## Homo sapiens F-box only protein 46 (FBXO46)

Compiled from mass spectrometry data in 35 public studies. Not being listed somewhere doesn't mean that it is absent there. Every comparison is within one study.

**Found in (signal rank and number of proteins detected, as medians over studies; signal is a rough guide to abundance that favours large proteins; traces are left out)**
• MEG-01 cells	rank 2100 of 7400 (1 study)
• skeletal muscle	rank 2400 of 5100 (1 study)
• Merkel cell carcinoma xenograft tumor (Homo sapiens with Mus musculus)	rank 3600 of 11000 (1 study)
• induced pluripotent stem cells	rank 4100 of 8000 (1 study)
• HEK293 cells	rank 4300 of 8500 (2 studies, 3400 to 5300)
• MCF-7 cells	rank 5400 of 8200 (2 studies, 4900 to 5900)
• D283 Med cells	rank 5800 of 9600 (1 study)
• RC-K8 cells	rank 5300 of 7800 (1 study)
• LS180 cells	rank 6600 of 11000 (1 study)
• lymphoma cell lines	rank 6100 of 9100 (1 study)
• T-REx-293 cells	rank 6200 of 8900 (1 study)
• embryoid bodies	rank 6600 of 9500 (1 study)
• iPSC-derived cardiomyocytes	rank 7200 of 11000 (1 study)

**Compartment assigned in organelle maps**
• nucleus	NCI-H1568 cells, NCI-H1975 cells, NCI-H2009 cells
• cytosol, including cytoskeleton	HCC827 cells, NCI-H322 cells

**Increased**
• primary B cells isolated from human peripheral blood and cultured; EBV infection (4 days) vs uninfected: 2.2× (n=3)
• primary B cells isolated from human peripheral blood and cultured; EBV infection (7 days) vs uninfected: 2.2× (n=3)
• primary B cells isolated from human peripheral blood and cultured; EBV infection (14 days) vs uninfected: 2× (n=3)
• human DLD-1 colorectal cancer cells; WEHI-092 (10 µM, 6 h) vs DMSO: 1.6× (n=5)
• human DLD-1 colorectal adenocarcinoma cells; WEHI-092 (6 h) vs DMSO: 1.6× (n=5)
• human HEK293T cells; MLN4924 (2 µM, 24 h) vs DMSO: 2.1× (n=3)
• early-stage non-small cell lung cancer tumours; large cell neuroendocrine carcinoma vs adenocarcinoma: 1.3× (n=10)
• human MDA-MB-231BR breast cancer cells; Plasmax vs DMEM culture medium: quantified only in Plasmax (n=3)

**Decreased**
• primary human CD4 T cells; 100 U interferon-beta vs vehicle at time point 7: 1.8× (n=4)
• human HEK293T cells; chronic heat stress 39 °C for 4 days vs 37 °C, Hsp90α knockout: 5.6× (n=3)
• human HEK293T cells; miR-34a vs negative control siRNA: 1.9× (n=5)
• human HEK293T cells; abasic-modified miR-34a vs negative control siRNA: 1.8× (n=5)
• NP-40-insoluble fraction of human IMR90 lung fibroblasts; replicative senescent vs proliferative: 1.9× (n=4)
• H9 human embryonic stem cells differentiating into induced neurons by NGN2 induction; day 8 vs day 0 of neuronal differentiation: 1.5× (n=2)
• H9 human embryonic stem cells differentiating into induced neurons by NGN2 induction; day 10 vs day 0 of neuronal differentiation: 1.4× (n=2)
• H9 human embryonic stem cells differentiating into induced neurons by NGN2 induction; day 12 vs day 0 of neuronal differentiation: 1.3× (n=2)
• human iPSC-derived cells carrying doxycycline-inducible NGN2, cultured feeder-free; day 14 of neuronal induction vs undifferentiated iPSCs: quantified only in iPSC (n=3)
• human KOLF2.1J iPSCs differentiated into neurons in culture; day 3 of neuronal differentiation vs undifferentiated iPSCs: quantified only in day 0 (n=5)
• human KOLF2.1J iPSCs differentiated into neurons in culture; day 14 of neuronal differentiation vs undifferentiated iPSCs: 1.6× (n=5)
• human KOLF2.1J iPSCs differentiated into neurons in culture; day 28 of neuronal differentiation vs undifferentiated iPSCs: 1.8× (n=5)
• human MM.1S multiple myeloma cells; E14 (1 µM, 18 h) vs DMSO: 1.8× (n=4)

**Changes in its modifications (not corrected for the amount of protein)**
• S240 phosphorylation (Q6PJ61): human MIA PaCa-2 pancreatic cancer cells; MRTX1257 (24 h) vs DMSO: 1.5× lower (n=4)
• S240 phosphorylation (Q6PJ61): human pancreatic ductal adenocarcinoma cells; copanlisib (24 h) vs vehicle control (24 h): 1.9× lower (n=3)
• S240 phosphorylation (Q6PJ61): human pancreatic ductal adenocarcinoma cells; copanlisib plus subasumstat (24 h) vs vehicle control (24 h): 1.9× lower (n=3)
• S240 phosphorylation (Q6PJ61): human pluripotent stem cells differentiating into cerebral organoids; 4 days vs 0 min of differentiation: 1.5× lower (n=4)
• S240 phosphorylation (Q6PJ61): human pluripotent stem cells differentiating into cerebral organoids; 8 days vs 0 min of differentiation: 2.1× lower (n=4)
• S293 phosphorylation (Q6PJ61): human cardiac myocytes (HCM) in culture; 10% serum (10 min) vs untreated: 2.1× lower (n=4)
• S293 phosphorylation (Q6PJ61): human SW-480 colorectal adenocarcinoma cells; LB-100 (4 µM, 12 h) vs untreated: 1.7× higher (n=4)
• T195 phosphorylation (Q6PJ61): human HaCaT cells; 10% serum (10 min) vs untreated: 11× higher (n=4)
• Y190 phosphorylation (Q6PJ61): human ML-1 cells; 10% serum (10 min) vs untreated: 16× higher (n=4)
• Y290 phosphorylation (Q6PJ61): human HepG2 cells; 10% serum (10 min) vs untreated: 19× lower (n=4)